== CYP73A5 Trans-cinnamate 4-monooxygenase in Arabidopsis thaliana [P92994] ==

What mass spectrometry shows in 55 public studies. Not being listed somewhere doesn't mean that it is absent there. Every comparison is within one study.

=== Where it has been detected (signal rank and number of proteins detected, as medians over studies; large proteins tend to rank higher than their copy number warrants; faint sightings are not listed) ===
- root — rank 270 of 5700 (6 studies, 110 to 550)
- cultured cells — rank 300 of 3500 (3 studies, 220 to 830)
- leaf epidermis — rank 600 of 3700 (1 study)
- shoot — rank 700 of 4400 (5 studies, 580 to 1200)
- seedling — rank 720 of 3800 (17 studies, middle half 530 to 1100)
- seed — rank 1100 of 7800 (1 study)
- whole plant — rank 890 of 4600 (5 studies, 340 to 2700)
- leaf epidermis (Arabidopsis thaliana with Fusarium graminearum) — rank 800 of 3600 (1 study)
- cell suspension culture — rank 950 of 4800 (1 study)
- rosette — rank 980 of 4600 (2 studies, 870 to 1100)
- seedling (Arabidopsis thaliana with Actinacidiphila bryophytorum) — rank 780 of 2400 (1 study)
- seedling (Arabidopsis thaliana with Actinacidiphila cocklensis) — rank 840 of 2400 (1 study)
- leaf trichomes — rank 580 of 940 (1 study)
- leaf — rank 1200 of 3200 (6 studies, 940 to 2500)
- mature pollen — rank 2300 of 3700 (1 study)

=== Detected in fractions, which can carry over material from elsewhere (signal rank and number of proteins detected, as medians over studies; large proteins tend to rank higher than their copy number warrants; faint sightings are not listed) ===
- root, plasma membrane — rank 230 of 4800 (1 study)
- inflorescence, nuclei-enriched extract — rank 340 of 3200 (1 study)
- leaf, membranes — rank 300 of 1500 (1 study)
- seed, polysomes — rank 1000 of 5300 (1 study)
- chloroplasts — rank 920 of 3700 (1 study)
- seed, monosomes — rank 1500 of 6300 (1 study)

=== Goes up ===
- phosphite vs phosphate-starved, in Arabidopsis thaliana suspension cell cultures: 1.6-fold (n=4)
- G. diazotrophicus PAL5 volatiles (21 days) vs no volatiles, in roots of Arabidopsis thaliana seedlings: 3-fold (n=3)
- flg22 (16 h) vs untreated, in 10-day-old Arabidopsis thaliana Col-0 seedlings grown in liquid culture: 2-fold (n=3)
- rof1 rof2 double mutant vs wild type, both at 22 °C, in rof1 rof2 double mutant Arabidopsis thaliana seedlings vs wild-type Arabidopsis thaliana seedlings: 2.1-fold (n=3)
- lincomycin vs untreated, in gun1-102 mutant, in 6-day-old Arabidopsis thaliana gun1-102 mutant seedlings: 1.6-fold (n=3)
- var1-1 mutant vs wild type, under cold stress at 12 °C, in whole Arabidopsis thaliana plants: 1.6-fold (n=3)

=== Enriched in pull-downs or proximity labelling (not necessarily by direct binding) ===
- 3HA-FBW2 pull-down in ago1-27 mutant vs Col-0 control, in anti-HA immunoprecipitates from Arabidopsis thaliana seedlings: quantified only in FBW2 in ago1-27 (n=4)
- PNET1-TurboID pull-down vs wild type, in streptavidin pull-downs of biotinylated proteins from 4-day-old Arabidopsis thaliana seedlings: 2.4-fold (n=2)
- SWP73B-YFP pull-down vs YFP-only control, in anti-GFP pull-downs from three-week-old Arabidopsis thaliana plants: 2.3-fold (n=6)
- AHA-labelled click enrichment vs no-AHA control, in click-enriched newly synthesized proteins from Arabidopsis thaliana seedlings: 2.3-fold (n=4)

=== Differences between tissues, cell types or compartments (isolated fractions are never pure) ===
- purified trichomes vs trichome-depleted leaf, in Arabidopsis thaliana: 3.2-fold higher (n=4)

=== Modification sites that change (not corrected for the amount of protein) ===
- K412 ubiquitination (K-ε-GG) (P92994): dexamethasone (10 µM, 6 h, VND7 induction) vs mock, in VND7-VP16-GR line, in 10-day-old Arabidopsis thaliana seedlings: 3.7-fold higher (n=4)
- K63 ubiquitination (K-ε-GG) (P92994): dexamethasone (10 µM, 6 h, VND7 induction) vs mock, in VND7-VP16-GR line, in 10-day-old Arabidopsis thaliana seedlings: 3.9-fold higher (n=4)
- K64 ubiquitination (K-ε-GG) (P92994): dexamethasone (10 µM, 6 h, VND7 induction) vs mock, in VND7-VP16-GR line, in 10-day-old Arabidopsis thaliana seedlings: 5.2-fold higher (n=4)